== bri3bp Bri3-binding protein in Danio rerio ==

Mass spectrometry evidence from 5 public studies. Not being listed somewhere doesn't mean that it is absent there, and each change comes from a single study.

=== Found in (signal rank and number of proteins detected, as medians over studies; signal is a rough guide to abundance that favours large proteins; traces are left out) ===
- gastrointestinal tract: no. 880 of 1700 (1 study)
- PAC2 cells: no. 2100 of 6400 (1 study)
- eye: no. 1700 of 2700 (1 study)
- larval trunk: no. 2500 of 5700 (1 study)
- atrium: no. 3200 of 5300 (1 study)
- ventricle: no. 3100 of 5000 (1 study)